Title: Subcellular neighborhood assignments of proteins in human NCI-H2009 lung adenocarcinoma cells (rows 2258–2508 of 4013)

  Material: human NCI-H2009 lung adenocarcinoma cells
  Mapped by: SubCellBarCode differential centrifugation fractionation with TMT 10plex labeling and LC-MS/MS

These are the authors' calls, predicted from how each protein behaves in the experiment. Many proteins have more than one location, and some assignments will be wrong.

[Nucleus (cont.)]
gene,accession,note
GATAD1,Q8WUU5,
GATAD2B,Q8WXI9,
GATM,P50440,UniProt's location: mitochondrion and cytoplasm
GCC2,Q8IWJ2,UniProt's location: cytoplasm and Golgi
GEMIN4,P57678,
GEMIN8,Q9NWZ8,
GFER,P55789,UniProt's location: mitochondrion and cytoplasm
GGH,Q92820,UniProt's location: secreted and extracellular space
GID4,Q8IVV7,
GIGYF2,Q6Y7W6,
GIN1,Q9NXP7,
GINS1,Q14691,
GINS2,Q9Y248,
GINS3,Q9BRX5,
GINS4,Q9BRT9,
GKAP1,Q5VSY0,UniProt's location: Golgi
GLA,P06280,UniProt's location: lysosome
GLIPR1L2,Q4G1C9,UniProt's location: membrane
GLRB,P48167,UniProt's location: postsynaptic cell membrane and synapse
GLRX2,Q9NS18,
GLUD1,P00367,UniProt's location: mitochondrion and endoplasmic reticulum
GLYR1,Q49A26,
GMCL1,Q96IK5,
GMEB1,Q9Y692,
GMEB2,Q9UKD1,
GMPS,P49915,UniProt's location: cytoplasm and cytosol
GNG7,O60262,UniProt's location: cell membrane
GNL3,Q9BVP2,
GNS,P15586,UniProt's location: lysosome
GOLGA4,Q13439,UniProt's location: cytoplasm and Golgi
GON4L,Q3T8J9,
GON7,Q9BXV9,
GORAB,Q5T7V8,UniProt's location: cytoplasm and Golgi
GPALPP1,Q8IXQ4,
GPATCH1,Q9BRR8,
GPATCH11,Q8N954,
GPATCH3,Q96I76,
GPATCH8,Q9UKJ3,
GPBP1,Q86WP2,
GPBP1L1,Q9HC44,
GPKOW,Q92917,
GPRIN1,Q7Z2K8,UniProt's location: cell membrane and cell projection
GPS2,Q13227,
GPX3,P22352,UniProt's location: secreted
GRHL1,Q9NZI5,
GRHL2,Q6ISB3,
GRM1,Q13255,UniProt's location: cell membrane and postsynaptic cell membrane
GRWD1,Q9BQ67,
GSE1,Q14687,
GTF2A2,P52657,
GTF2B,Q00403,
GTF2E1,P29083,
GTF2E2,P29084,
GTF2F1,P35269,
GTF2F2,P13984,
GTF2H1,P32780,
GTF2H3,Q13889,
GTF2H4,Q92759,
GTF2I,P78347,
GTF3A,Q92664,
GTF3C1,Q12789,
GTF3C2,Q8WUA4,
GTF3C3,Q9Y5Q9,
GTF3C4,Q9UKN8,
GTF3C5,Q9Y5Q8,
GTF3C6,Q969F1,
GUSB,P08236,UniProt's location: lysosome
GZF1,Q9H116,
H6PD,O95479,UniProt's location: endoplasmic reticulum
HABP4,Q5JVS0,
HAT1,O14929,
HBP1,O60381,
HCFC1,P51610,
HCFC2,Q9Y5Z7,
HDAC1,Q13547,
HDAC2,Q92769,
HDAC3,O15379,
HDAC9,Q9UKV0,
HDGF,P51858,
HDGFL2,Q7Z4V5,
HDGFL3,Q9Y3E1,
HDX,Q7Z353,
HEATR1,Q9H583,
HEATR3,Q7Z4Q2,
HELLS,Q9NRZ9,
HELZ2,Q9BYK8,UniProt's location: cytoplasm
HERC5,Q9UII4,UniProt's location: cytoplasm and perinuclear region
HES1,Q14469,
HEXA,P06865,UniProt's location: lysosome
HEXB,P07686,UniProt's location: lysosome and cytoplasmic vesicle
HEXIM1,O94992,
HEXIM2,Q96MH2,
HIBCH,Q6NVY1,UniProt's location: mitochondrion
HINFP,Q9BQA5,
HIPK2,Q9H2X6,
HIRA,P54198,
HIRIP3,Q9BW71,
HIST1H1E,A3R0T8,
HJURP,Q8NCD3,
HLTF,Q14527,
HMCES,Q96FZ2,
HMG20B,Q9P0W2,
HMGA2,P52926,
HMGB1,P09429,
HMGB2,P26583,
HMGB3,O15347,
HMGN1,P05114,
HMGN2,P05204,
HMGN5,P82970,
HMGXB4,Q9UGU5,
HNRNPA0,Q13151,
HNRNPA1,P09651,
HNRNPA2B1,P22626,
HNRNPA3,P51991,
HNRNPAB,Q99729,
HNRNPC,P07910,
HNRNPD,Q14103,
HNRNPDL,O14979,
HNRNPF,P52597,
HNRNPH3,P31942,
HNRNPK,P61978,
HNRNPL,P14866,
HNRNPLL,Q8WVV9,
HNRNPM,P52272,
HNRNPR,O43390,
HNRNPU,Q00839,
HNRNPUL1,Q9BUJ2,
HNRNPUL2,Q1KMD3,
HOMEZ,Q8IX15,
HOXA10,P31260,
HOXD4,P09016,
HOXD8,P13378,
HP1BP3,Q5SSJ5,
HSF1,Q00613,
HSF2,Q03933,
HSP90B1,P14625,UniProt's location: endoplasmic reticulum and sarcoplasmic reticulum lumen
HSPA5,P11021,UniProt's location: endoplasmic reticulum and melanosome
HTATSF1,O43719,
HTRA2,O43464,UniProt's location: mitochondrion and endoplasmic reticulum
HYOU1,Q9Y4L1,UniProt's location: endoplasmic reticulum
IARS2,Q9NSE4,UniProt's location: mitochondrion
ICE2,Q659A1,
ID1,P41134,
IDH3A,P50213,UniProt's location: mitochondrion
IDS,P22304,UniProt's location: lysosome
IDUA,P35475,UniProt's location: lysosome
IER2,Q9BTL4,
IFI16,Q16666,
IFI30,P13284,UniProt's location: secreted and lysosome
IFNLR1,Q8IU57,UniProt's location: membrane
IGF2BP1,Q9NZI8,
IGF2BP2,Q9Y6M1,
IGF2BP3,O00425,
IGHM,P01871,UniProt's location: secreted and cell membrane
IK,Q13123,
IKZF2,Q9UKS7,
IKZF4,Q9H2S9,
ILKAP,Q9H0C8,UniProt's location: cytoplasm
IMP3,Q9NV31,
IMP4,Q96G21,
INCENP,Q9NQS7,
ING1,Q9UK53,
ING2,Q9H160,
ING5,Q8WYH8,
INHBE,P58166,UniProt's location: secreted
INIP,Q9NRY2,
INO80,Q9ULG1,
INO80C,Q6PI98,
INO80D,Q53TQ3,
INO80E,Q8NBZ0,
INTS13,Q9NVM9,
INTS14,Q96SY0,
INTS3,Q68E01,
INTS6L,Q5JSJ4,
IPPK,Q9H8X2,
IQCC,Q4KMZ1,
IRF1,P10914,
IRF2,P14316,
IRF2BP1,Q8IU81,
IRF2BP2,Q7Z5L9,
IRF2BPL,Q9H1B7,
ISCA1,Q9BUE6,UniProt's location: mitochondrion
ISCU,Q9H1K1,
ISG20L2,Q9H9L3,
ITGB3BP,Q13352,
ITSN2,Q9NZM3,UniProt's location: cytoplasm
IWS1,Q96ST2,
JADE1,Q6IE81,
JADE3,Q92613,
JAKMIP1,Q96N16,UniProt's location: cytoplasm and cytoskeleton
JAKMIP2,Q96AA8,UniProt's location: Golgi
JARID2,Q92833,
JCAD,Q9P266,UniProt's location: cell junction and adherens junction
JMJD1C,Q15652,
JMJD6,Q6NYC1,
JUN,P05412,
JUNB,P17275,
JUND,P17535,
KANSL1,Q7Z3B3,
KANSL2,Q9H9L4,
KANSL3,Q9P2N6,
KAT14,Q9H8E8,
KAT2A,Q92830,
KAT2B,Q92831,
KAT5,Q92993,
KAT6A,Q92794,
KAT6B,Q8WYB5,
KAT7,O95251,
KAT8,Q9H7Z6,
KBTBD4,Q9NVX7,
KBTBD6,Q86V97,
KBTBD7,Q8WVZ9,
KCTD1,Q719H9,
KCTD15,Q96SI1,
KDELC1,L8EAD3,
KDM1A,O60341,
KDM1B,Q8NB78,
KDM2A,Q9Y2K7,
KDM3A,Q9Y4C1,
KDM3B,Q7LBC6,
KDM4A,O75164,
KDM4B,O94953,
KDM4C,Q9H3R0,
KDM5B,Q9UGL1,
KDM5C,P41229,
KDM6A,O15550,
KDM7A,Q6ZMT4,
KDM8,Q8N371,
KHDC4,Q7Z7F0,
KHDRBS1,Q07666,
KHDRBS3,O75525,
KHSRP,Q92945,
KIAA1211,B2RWN6,
KIAA1586,Q9HCI6,
KIAA1671,Q9BY89,
KIAA1958,Q8N8K9,
KIF18A,Q8NI77,
KIF20A,O95235,UniProt's location: Golgi and cytoplasm
KIF20B,Q96Q89,
KIF22,Q14807,
KIF4A,O95239,
KIFC1,Q9BW19,
KIN,O60870,
KLF10,Q13118,
KLF13,Q9Y2Y9,
KLF16,Q9BXK1,
KLF4,O43474,
KLF5,Q13887,
KLF6,Q99612,
KLF9,Q13886,
KLHL15,Q96M94,